Os10g0539900 protein (Os10g0539900), Oryza sativa [Q0IW19]

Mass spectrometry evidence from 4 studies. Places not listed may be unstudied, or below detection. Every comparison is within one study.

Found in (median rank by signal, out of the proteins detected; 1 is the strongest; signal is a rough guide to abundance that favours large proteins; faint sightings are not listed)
- seed [no. 1400 of 6000 (1 study)]
- seedling [no. 1500 of 4200 (1 study)]
- leaf [no. 2300 of 7800 (3 studies, 1200 to 4600)]